recA Protein RecA in Streptomyces coelicolor

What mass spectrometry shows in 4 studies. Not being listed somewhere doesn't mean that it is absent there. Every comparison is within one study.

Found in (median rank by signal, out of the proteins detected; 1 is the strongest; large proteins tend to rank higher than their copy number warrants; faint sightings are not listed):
* cultured cells: no. 750 of 1800 (4 studies, 520 to 920)

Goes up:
* strain 2H1A vs wild type — Streptomyces coelicolor colonies grown on SFM agar — 1.7x (n=3)
* strain 8H1B vs wild type — Streptomyces coelicolor colonies grown on SFM agar — 1.7x (n=3)
* strain 9H1B vs wild type — Streptomyces coelicolor colonies grown on SFM agar — 1.8x (n=3)